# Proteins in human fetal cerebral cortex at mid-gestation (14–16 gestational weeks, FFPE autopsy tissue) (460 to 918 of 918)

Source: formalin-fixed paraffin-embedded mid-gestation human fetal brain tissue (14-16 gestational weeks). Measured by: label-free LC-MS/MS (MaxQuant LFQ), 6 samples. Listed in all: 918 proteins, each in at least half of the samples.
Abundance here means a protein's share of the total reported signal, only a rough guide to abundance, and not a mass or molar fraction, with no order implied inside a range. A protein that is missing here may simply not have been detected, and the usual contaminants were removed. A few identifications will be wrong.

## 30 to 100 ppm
  A2M – Alpha-2-macroglobulin
  ACAT2 – Acetyl-CoA acetyltransferase, cytosolic
  ACTN4 – Alpha-actinin-4
  ACTR1A – Alpha-centractin
  ACTR3 – Actin-related protein 3
  ACYP1 – Acylphosphatase-1
  ADD2 – Beta-adducin
  AGAP3 – Arf-GAP with GTPase, ANK repeat and PH domain-containing protein 3
  AHCY – Adenosylhomocysteinase
  AHCYL2 – Adenosylhomocysteinase 3
  AKR1B1 – Aldo-keto reductase family 1 member B1
  ALDH9A1 – 4-trimethylaminobutyraldehyde dehydrogenase
  ALDOC – Fructose-bisphosphate aldolase C
  ANXA1 – Annexin A1
  APMAP – Adipocyte plasma membrane-associated protein
  ARL3 – ADP-ribosylation factor-like protein 3
  ARPC3 – Actin-related protein 2/3 complex subunit 3
  ATIC – Bifunctional purine biosynthesis protein ATIC
  ATP1B1 – Sodium/potassium-transporting ATPase subunit beta-1
  ATP2A2 – Sarcoplasmic/endoplasmic reticulum calcium ATPase 2
  ATP5F1C – ATP synthase F(1) complex subunit gamma, mitochondrial
  ATP6V1G2 – V-type proton ATPase subunit G 2
  BLVRA – Biliverdin reductase A
  BZW2 – eIF5-mimic protein 1
  C12orf57 – Protein C10
  C3 – Complement C3
  C4A/C4B – Complement C4-A
  CACNA2D1 – Voltage-dependent calcium channel subunit alpha-2/delta-1
  CAMK2B – Calcium/calmodulin-dependent protein kinase type II subunit beta
  CAMSAP3 – Calmodulin-regulated spectrin-associated protein 3
  CAPZB – F-actin-capping protein subunit beta
  CBR1 – Carbonyl reductase [NADPH] 1
  CBX1 – Chromobox protein homolog 1
  CBX3 – Chromobox protein homolog 3
  CCDC124 – Coiled-coil domain-containing protein 124
  CDC42 – Cell division control protein 42 homolog
  CHL1 – Neural cell adhesion molecule L1-like protein
  CLIC1 – Chloride intracellular channel protein 1
  CLSTN1 – Calsyntenin-1
  CLTA – Clathrin light chain A
  CLU – Clusterin
  CLVS2/CLVS1 – Clavesin-2
  CMPK1 – UMP-CMP kinase
  COPA – Coatomer subunit alpha
  COPG1 – Coatomer subunit gamma-1
  CORO7 – Coronin-7
  COX5A – Cytochrome c oxidase subunit 5A, mitochondrial
  CPNE1 – Copine-1
  CPSF6 – Cleavage and polyadenylation specificity factor subunit 6
  CPSF7 – Cleavage and polyadenylation specificity factor subunit 7
  CRABP1 – Cellular retinoic acid-binding protein 1
  CRIP2 – Cysteine-rich protein 2
  CSRP2 – Cysteine and glycine-rich protein 2
  CTNNB1 – Catenin beta-1
  CYB5R3 – NADH-cytochrome b5 reductase 3
  DARS1 – Aspartate--tRNA ligase, cytoplasmic
  DBI – Acyl-CoA-binding protein
  DDB1 – DNA damage-binding protein 1
  DDOST – Dolichyl-diphosphooligosaccharide--protein glycosyltransferase 48 kDa subunit
  DDX1 – ATP-dependent RNA helicase DDX1
  DDX5 – Probable ATP-dependent RNA helicase DDX5
  DDX6 – Probable ATP-dependent RNA helicase DDX6
  DEK – Protein DEK
  DHX15 – ATP-dependent RNA helicase DHX15
  DLG2 – Disks large homolog 2
  DNM3 – Dynamin-3
  DR1 – Protein Dr1
  DTD1 – D-aminoacyl-tRNA deacylase 1
  EFTUD2 – 116 kDa U5 small nuclear ribonucleoprotein component
  EIF2S3B/EIF2S3 – Eukaryotic translation initiation factor 2 subunit 3B
  EIF3A – Eukaryotic translation initiation factor 3 subunit A
  EIF3F – Eukaryotic translation initiation factor 3 subunit F
  EIF4A3 – Eukaryotic initiation factor 4A-III
  EIF4H – Eukaryotic translation initiation factor 4H
  EIF5 – Eukaryotic translation initiation factor 5
  EPB41L1 – Band 4.1-like protein 1
  EPB41L3 – Band 4.1-like protein 3
  EPN1 – Epsin-1
  ERP44 – Endoplasmic reticulum resident protein 44
  EXOC3L4 – Exocyst complex component 3-like protein 4
  FABP3 – Fatty acid-binding protein, heart
  FBL – rRNA 2'-O-methyltransferase fibrillarin
  FDPS – Farnesyl pyrophosphate synthase
  FN1 – Fibronectin
  FTH1 – Ferritin heavy chain
  FUS – RNA-binding protein FUS
  G3BP2 – Ras GTPase-activating protein-binding protein 2
  GAP43 – Neuromodulin
  GARS1 – Glycine--tRNA ligase
  GART – Trifunctional purine biosynthetic protein adenosine-3
  GLUD1/GLUD2 – Glutamate dehydrogenase 1, mitochondrial
  GNA11/GNA14 – Guanine nucleotide-binding protein subunit alpha-11
  GNAI1 – Guanine nucleotide-binding protein G(i) subunit alpha-1
  GNAI2 – Guanine nucleotide-binding protein G(i) subunit alpha-2
  GOT2 – Aspartate aminotransferase, mitochondrial
  GPC2 – Glypican-2
  GPM6A – Neuronal membrane glycoprotein M6-a
  GPX1 – Glutathione peroxidase 1
  GRHPR – Glyoxylate reductase/hydroxypyruvate reductase
  GSN – Gelsolin
  GSS – Glutathione synthetase
  HBZ – Hemoglobin subunit zeta
  HCFC1 – Host cell factor 1
  HDGF – Hepatoma-derived growth factor
  HMGB2 – High mobility group protein B2
  HMGB3 – High mobility group protein B3
  HNRNPF – Heterogeneous nuclear ribonucleoprotein F
  HNRNPL – Heterogeneous nuclear ribonucleoprotein L
  HP – Haptoglobin
  HSD17B4 – Peroxisomal multifunctional enzyme type 2
  HSDL1 – Inactive hydroxysteroid dehydrogenase-like protein 1
  HSPA12A – Heat shock 70 kDa protein 12A
  HSPH1 – Heat shock protein 105 kDa
  HUWE1 – E3 ubiquitin-protein ligase HUWE1
  IDH1 – Isocitrate dehydrogenase [NADP] cytoplasmic
  IDH2 – Isocitrate dehydrogenase [NADP], mitochondrial
  IGF2BP1 – Insulin-like growth factor 2 mRNA-binding protein 1
  IGSF3 – Immunoglobulin superfamily member 3
  IMPDH2 – Inosine-5'-monophosphate dehydrogenase 2
  ISLR2 – Immunoglobulin superfamily containing leucine-rich repeat protein 2
  ISYNA1 – Inositol-3-phosphate synthase 1
  KHDRBS1 – KH domain-containing, RNA-binding, signal transduction-associated protein 1
  KIF5B – Kinesin-1 heavy chain
  KNG1 – Kininogen-1
  KRAS – GTPase KRas
  L1CAM – Neural cell adhesion molecule L1
  LEMD2 – LEM domain-containing protein 2
  LMNA – Prelamin-A/C
  LSAMP – Limbic system-associated membrane protein
  MACF1 – Microtubule-actin cross-linking factor 1, isoforms 1/2/3/4/5
  MAP1A – Microtubule-associated protein 1A
  MAP7D1 – MAP7 domain-containing protein 1
  MECP2 – Methyl-CpG-binding protein 2
  MT-CO2 – Cytochrome c oxidase subunit 2
  MTCH2 – Mitochondrial carrier homolog 2
  MYG1 – MYG1 exonuclease
  MYO18A – Unconventional myosin-XVIIIa
  MYO5A – Unconventional myosin-Va
  NAP1L1 – Nucleosome assembly protein 1-like 1
  NDRG1 – Protein NDRG1
  NDUFS3 – NADH dehydrogenase [ubiquinone] iron-sulfur protein 3, mitochondrial
  NEDD4L – E3 ubiquitin-protein ligase NEDD4-like
  NEFM – Neurofilament medium polypeptide
  NES – Nestin
  NFIB – Nuclear factor 1 B-type
  NRCAM – Neuronal cell adhesion molecule
  NSF – Vesicle-fusing ATPase
  NTM – Neurotrimin
  NUMA1 – Nuclear mitotic apparatus protein 1
  OGA – Protein O-GlcNAcase
  OTUB1 – Ubiquitin thioesterase OTUB1
  PAK2 – Serine/threonine-protein kinase PAK 2
  PCSK1N – ProSAAS
  PDAP1 – 28 kDa heat- and acid-stable phosphoprotein
  PDXK – Pyridoxal kinase
  PFDN6 – Prefoldin subunit 6
  PFKL – ATP-dependent 6-phosphofructokinase, liver type
  PFKM – ATP-dependent 6-phosphofructokinase, muscle type
  PFKP – ATP-dependent 6-phosphofructokinase, platelet type
  PGM2L1 – Glucose 1,6-bisphosphate synthase
  PLD3 – 5'-3' exonuclease PLD3
  PLPPR3 – Phospholipid phosphatase-related protein type 3
  PLXNA4 – Plexin-A4
  PMVK – Phosphomevalonate kinase
  PPP1CC – Serine/threonine-protein phosphatase PP1-gamma catalytic subunit
  PPP1R14B – Protein phosphatase 1 regulatory subunit 14B
  PPP1R7 – Protein phosphatase 1 regulatory subunit 7
  PREP – Prolyl endopeptidase
  PRKAR2A – cAMP-dependent protein kinase type II-alpha regulatory subunit
  PRKDC – DNA-dependent protein kinase catalytic subunit
  PRKRA – Interferon-inducible double-stranded RNA-dependent protein kinase activator A
  PRPSAP2 – Phosphoribosyl pyrophosphate synthase-associated protein 2
  PSMA1 – Proteasome subunit alpha type-1
  PSMA7/PSMA8 – Proteasome subunit alpha type-7
  PSMB3 – Proteasome subunit beta type-3
  PSMB4 – Proteasome subunit beta type-4
  PSMC2 – 26S proteasome regulatory subunit 7
  PSMC3 – 26S proteasome regulatory subunit 6A
  PSMC5 – 26S proteasome regulatory subunit 8
  PSMC6 – 26S proteasome regulatory subunit 10B
  PSMD2 – 26S proteasome non-ATPase regulatory subunit 2
  PTBP1 – Polypyrimidine tract-binding protein 1
  Q6ZTK2 – Putative uncharacterized protein LOC400499
  RAB10 – Ras-related protein Rab-10
  RAB18 – Ras-related protein Rab-18
  RAB3A – Ras-related protein Rab-3A
  RANBP1 – Ran-specific GTPase-activating protein
  RAP1B/RAP1A/RAP1BL – Ras-related protein Rap-1b
  RBM14 – RNA-binding protein 14
  RCC2 – Protein RCC2
  RHOB – Rho-related GTP-binding protein RhoB
  RNH1 – Ribonuclease inhibitor
  RPL15 – Large ribosomal subunit protein eL15
  RPL18A – Large ribosomal subunit protein eL20
  RPL29 – Large ribosomal subunit protein eL29
  RPL34 – Large ribosomal subunit protein eL34
  RPL5 – Large ribosomal subunit protein uL18
  RPRD1B – Regulation of nuclear pre-mRNA domain-containing protein 1B
  RPS12 – Small ribosomal subunit protein eS12
  RPS6 – Small ribosomal subunit protein eS6
  RTN1 – Reticulon-1
  SAFB – Scaffold attachment factor B1
  SCARB2 – Lysosome membrane protein 2
  SELENOH – Selenoprotein H
  SEPTIN9 – Septin-9
  SERBP1 – SERPINE1 mRNA-binding protein 1
  SERPINA3 – Alpha-1-antichymotrypsin
  SERPINF1 – Pigment epithelium-derived factor
  SEZ6 – Seizure protein 6 homolog
  SF1 – Splicing factor 1
  SF3B3 – Splicing factor 3B subunit 3
  SFXN1 – Sideroflexin-1
  SFXN3 – Sideroflexin-3
  SH3BGRL – Adapter SH3BGRL
  SH3GL2 – Endophilin-A1
  SHTN1 – Shootin-1
  SLC25A6 – ADP/ATP translocase 3
  SMARCA5 – SWI/SNF-related matrix-associated actin-dependent regulator of chromatin subfamily A member 5
  SMARCC2 – SWI/SNF complex subunit SMARCC2
  SMU1 – WD40 repeat-containing protein SMU1
  SNAP25 – Synaptosomal-associated protein 25
  SNAP91 – Clathrin coat assembly protein AP180
  SNRNP70 – U1 small nuclear ribonucleoprotein 70 kDa
  SNRPA1 – U2 small nuclear ribonucleoprotein A'
  SPIN1 – Spindlin-1
  SPTBN2 – Spectrin beta chain, non-erythrocytic 2
  SRC – Proto-oncogene tyrosine-protein kinase Src
  SRGAP2/SRGAP2B/SRGAP2C – SLIT-ROBO Rho GTPase-activating protein 2
  SRSF11 – Serine/arginine-rich splicing factor 11
  SSB – Lupus La protein
  SSBP1 – Single-stranded DNA-binding protein, mitochondrial
  STX12 – Syntaxin-12
  STX1A – Syntaxin-1A
  STX1B – Syntaxin-1B
  SUPT16H – FACT complex subunit SPT16
  TAGLN2 – Transgelin-2
  TMOD2 – Tropomodulin-2
  TNR – Tenascin-R
  TOP1 – DNA topoisomerase 1
  TP53BP1 – TP53-binding protein 1
  TPM1 – Tropomyosin alpha-1 chain
  TRAPPC3 – Trafficking protein particle complex subunit 3
  TRIM2 – Tripartite motif-containing protein 2
  TRMT112 – Multifunctional methyltransferase subunit TRM112-like protein
  TUFM – Elongation factor Tu, mitochondrial
  TXNDC17 – Thioredoxin domain-containing protein 17
  U2AF2 – Splicing factor U2AF 65 kDa subunit
  UBE2G1 – Ubiquitin-conjugating enzyme E2 G1
  UBE2K – Ubiquitin-conjugating enzyme E2 K
  UBE2M – NEDD8-conjugating enzyme Ubc12
  UQCRFS1/UQCRFS1P1 – Cytochrome b-c1 complex subunit Rieske, mitochondrial
  USP10 – Ubiquitin carboxyl-terminal hydrolase 10
  VAPB – Vesicle-associated membrane protein-associated protein B/C
  VARS1 – Valine--tRNA ligase
  VAT1 – Synaptic vesicle membrane protein VAT-1 homolog
  VPS35 – Vacuolar protein sorting-associated protein 35
  VPS4A – Vacuolar protein sorting-associated protein 4A
  VTN – Vitronectin
  YKT6 – Synaptobrevin homolog YKT6
  YTHDF2 – YTH domain-containing family protein 2
  YWHAB – 14-3-3 protein beta/alpha

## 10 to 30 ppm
  AARSD1 – Alanyl-tRNA editing protein Aarsd1
  ACAT1 – Acetyl-CoA acetyltransferase, mitochondrial
  ACLY – ATP-citrate synthase
  ADRA2A – Alpha-2A adrenergic receptor
  AGRN – Agrin
  AKR1C3/AKR1C1 – Aldo-keto reductase family 1 member C3
  ALCAM – CD166 antigen
  ALDH2 – Aldehyde dehydrogenase, mitochondrial
  ANPEP – Aminopeptidase N
  ANXA4 – Annexin A4
  AP2A2 – AP-2 complex subunit alpha-2
  ARCN1 – Coatomer subunit delta
  ARHGEF2 – Rho guanine nucleotide exchange factor 2
  ARPC2 – Actin-related protein 2/3 complex subunit 2
  ASAH1 – Acid ceramidase
  ATP2B1 – Plasma membrane calcium-transporting ATPase 1
  ATP2B2 – Plasma membrane calcium-transporting ATPase 2
  ATP5PF – ATP synthase peripheral stalk subunit F6, mitochondrial
  ATP6V0A1 – V-type proton ATPase 116 kDa subunit a 1
  ATP6V1D – V-type proton ATPase subunit D
  ATP6V1H – V-type proton ATPase subunit H
  ATXN10 – Ataxin-10
  BCAN – Brevican core protein
  BCAS2 – Pre-mRNA-splicing factor SPF27
  BCL11B – B-cell lymphoma/leukemia 11B
  BOLA2 – BolA-like protein 2
  BRSK1 – Serine/threonine-protein kinase BRSK1
  C19orf25 – UPF0449 protein C19orf25
  CAP1 – Adenylyl cyclase-associated protein 1
  CAPN1 – Calpain-1 catalytic subunit
  CASK – Peripheral plasma membrane protein CASK
  CCT7 – T-complex protein 1 subunit eta
  CELF2 – CUGBP Elav-like family member 2
  CFL2 – Cofilin-2
  CKAP4 – Cytoskeleton-associated protein 4
  CLASP2 – CLIP-associating protein 2
  COL6A1 – Collagen alpha-1(VI) chain
  COPS8 – COP9 signalosome complex subunit 8
  CP – Ceruloplasmin
  CTNNA2 – Catenin alpha-2
  CTTN – Src substrate cortactin
  CXADR – Coxsackievirus and adenovirus receptor
  DBNL – Drebrin-like protein
  DCTN3 – Dynactin subunit 3
  DCTN4 – Dynactin subunit 4
  DIABLO – Diablo IAP-binding mitochondrial protein
  DLD – Dihydrolipoyl dehydrogenase, mitochondrial
  DNAJA1 – DnaJ homolog subfamily A member 1
  DNAJB2 – DnaJ homolog subfamily B member 2
  EDF1 – Endothelial differentiation-related factor 1
  EEF1A2 – Elongation factor 1-alpha 2
  EEF1B2 – Elongation factor 1-beta
  EIF1AX/EIF1AY – Eukaryotic translation initiation factor 1A, X-chromosomal
  EIF2S1 – Eukaryotic translation initiation factor 2 subunit 1
  EIF3C/EIF3CL – Eukaryotic translation initiation factor 3 subunit C
  EIF4B – Eukaryotic translation initiation factor 4B
  EMD – Emerin
  EML1 – Echinoderm microtubule-associated protein-like 1
  ETFB – Electron transfer flavoprotein subunit beta
  EXOSC4 – Exosome complex component RRP41
  EXOSC6 – Exosome complex component MTR3
  FAM171A2 – Protein FAM171A2
  FGA – Fibrinogen alpha chain
  FGG – Fibrinogen gamma chain
  FLNB – Filamin-B
  FLNC – Filamin-C
  FXR1 – RNA-binding protein FXR1
  GAA – Lysosomal alpha-glucosidase
  GET3 – ATPase GET3
  GFAP – Glial fibrillary acidic protein
  GIT1 – ARF GTPase-activating protein GIT1
  GMPS – GMP synthase [glutamine-hydrolyzing]
  GPD1L – Glycerol-3-phosphate dehydrogenase 1-like protein
  GPHN – Gephyrin
  GSK3B – Glycogen synthase kinase-3 beta
  HAGH – Hydroxyacylglutathione hydrolase, mitochondrial
  HDHD2 – Haloacid dehalogenase-like hydrolase domain-containing protein 2
  HIP1R – Huntingtin-interacting protein 1-related protein
  HSP90AB2P – Putative heat shock protein HSP 90-beta 2
  HSPG2 – Basement membrane-specific heparan sulfate proteoglycan core protein
  HYOU1 – Hypoxia up-regulated protein 1
  IGBP1 – Immunoglobulin-binding protein 1
  IGF2BP2 – Insulin-like growth factor 2 mRNA-binding protein 2
  IGFBP2 – Insulin-like growth factor-binding protein 2
  IGSF8 – Immunoglobulin superfamily member 8
  ILKAP – Integrin-linked kinase-associated serine/threonine phosphatase 2C
  IPO9 – Importin-9
  IRF2BPL – Probable E3 ubiquitin-protein ligase IRF2BPL
  ISOC1 – Isochorismatase domain-containing protein 1
  KIF5C – Kinesin heavy chain isoform 5C
  LAP3 – Cytosol aminopeptidase
  LARS1 – Leucine--tRNA ligase, cytoplasmic
  LIMCH1 – LIM and calponin homology domains-containing protein 1
  LMTK3 – Serine/threonine-protein kinase LMTK3
  LSM14B – Protein LSM14 homolog B
  MAP1S – Microtubule-associated protein 1S
  MAP6 – Microtubule-associated protein 6
  MARCKS – Myristoylated alanine-rich C-kinase substrate
  MAT2A – S-adenosylmethionine synthase isoform type-2
  MCRIP1 – Mapk-regulated corepressor-interacting protein 1
  MPG – DNA-3-methyladenine glycosylase
  MTHFD1 – C-1-tetrahydrofolate synthase, cytoplasmic
  MVD – Diphosphomevalonate decarboxylase
  NCDN – Neurochondrin
  NDRG4 – Protein NDRG4
  NDUFA13 – NADH dehydrogenase [ubiquinone] 1 alpha subcomplex subunit 13
  NDUFB4 – NADH dehydrogenase [ubiquinone] 1 beta subcomplex subunit 4
  NDUFV1 – NADH dehydrogenase [ubiquinone] flavoprotein 1, mitochondrial
  NEFL – Neurofilament light polypeptide
  NEO1 – Neogenin
  NHERF1 – Na(+)/H(+) exchange regulatory cofactor NHE-RF1
  NOP56 – Nucleolar protein 56
  NOVA1 – RNA-binding protein Nova-1
  NRBP1 – Nuclear receptor-binding protein
  NSUN2 – RNA cytosine C(5)-methyltransferase NSUN2
  NUDT11/NUDT10 – Diphosphoinositol polyphosphate phosphohydrolase 3-beta
  NUDT5 – ADP-sugar pyrophosphatase
  OLA1 – Obg-like ATPase 1
  OSBP – Oxysterol-binding protein 1
  PAFAH1B1 – Platelet-activating factor acetylhydrolase IB subunit beta
  PAXX – Protein PAXX
  PDCD6IP – Programmed cell death 6-interacting protein
  PDIA4 – Protein disulfide-isomerase A4
  PIK3R2 – Phosphatidylinositol 3-kinase regulatory subunit beta
  PKIA – cAMP-dependent protein kinase inhibitor alpha
  PLEC – Plectin
  PLXNA1 – Plexin-A1
  POSTN – Periostin
  PPFIA3 – Liprin-alpha-3
  PRPF19 – Pre-mRNA-processing factor 19
  PSMB2 – Proteasome subunit beta type-2
  PSME3 – Proteasome activator complex subunit 3
  PTPRS – Receptor-type tyrosine-protein phosphatase S
  PUF60 – Poly(U)-binding-splicing factor PUF60
  RAB5A – Ras-related protein Rab-5A
  RAB5B – Ras-related protein Rab-5B
  RAB6B – Ras-related protein Rab-6B
  RAP1GDS1 – Rap1 GTPase-GDP dissociation stimulator 1
  RAP2B – Ras-related protein Rap-2b
  RBFOX2/RBFOX1 – RNA binding protein fox-1 homolog 2
  RBM3 – RNA-binding protein 3
  RDX – Radixin
  RELCH – RAB11-binding protein RELCH
  RNMT – mRNA cap guanine-N(7) methyltransferase
  RPL17 – Large ribosomal subunit protein uL22
  SAP18 – Histone deacetylase complex subunit SAP18
  SBDS – Ribosome maturation protein SBDS
  SEZ6L – Seizure 6-like protein
  SF3B2 – Splicing factor 3B subunit 2
  SF3B6 – Splicing factor 3B subunit 6
  SMARCE1 – SWI/SNF-related matrix-associated actin-dependent regulator of chromatin subfamily E member 1
  SNCB – Beta-synuclein
  SND1 – Staphylococcal nuclease domain-containing protein 1
  SNRPA – U1 small nuclear ribonucleoprotein A
  SNRPF – Small nuclear ribonucleoprotein F
  SNU13 – NHP2-like protein 1
  SNX12 – Sorting nexin-12
  SNX27 – Sorting nexin-27
  SNX3 – Sorting nexin-3
  SRI – Sorcin
  SRSF12 – Serine/arginine-rich splicing factor 12
  STAU1 – Double-stranded RNA-binding protein Staufen homolog 1
  SUGT1 – Protein SGT1 homolog
  TARDBP – TAR DNA-binding protein 43
  TARS1 – Threonine--tRNA ligase 1, cytoplasmic
  TCEAL3/TCEAL6/TCEAL5 – Transcription elongation factor A protein-like 3
  TCERG1 – Transcription elongation regulator 1
  TLN1 – Talin-1
  TNIK/MAP4K4 – TRAF2 and NCK-interacting protein kinase
  TSTD1 – Thiosulfate:glutathione sulfurtransferase
  TUBB6 – Tubulin beta-6 chain
  TWF2 – Twinfilin-2
  TXNL1 – Thioredoxin-like protein 1
  UBA2 – SUMO-activating enzyme subunit 2
  UQCRC2 – Cytochrome b-c1 complex subunit 2, mitochondrial
  VCL – Vinculin
  VGF – Neurosecretory protein VGF
  WDR13 – WD repeat-containing protein 13
  WDR37 – WD repeat-containing protein 37
  ZNF428 – Zinc finger protein 428

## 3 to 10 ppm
  AHNAK – Neuroblast differentiation-associated protein AHNAK
  AKAP12 – A-kinase anchor protein 12
  BCLAF1 – Bcl-2-associated transcription factor 1
  CNP – 2',3'-cyclic-nucleotide 3'-phosphodiesterase
  COL1A2 – Collagen alpha-2(I) chain
  COL6A3 – Collagen alpha-3(VI) chain
  COPS4 – COP9 signalosome complex subunit 4
  CTTNBP2 – Cortactin-binding protein 2
  EIF3I – Eukaryotic translation initiation factor 3 subunit I
  IQGAP1 – Ras GTPase-activating-like protein IQGAP1
  MYH9 – Myosin-9
  NUDT16 – U8 snoRNA-decapping enzyme
  PCP4 – Calmodulin regulator protein PCP4
  PHYHIPL – Phytanoyl-CoA hydroxylase-interacting protein-like
  PLG – Plasminogen
  QTRT1 – Queuine tRNA-ribosyltransferase catalytic subunit 1
  SELENBP1 – Methanethiol oxidase
  SKP1 – S-phase kinase-associated protein 1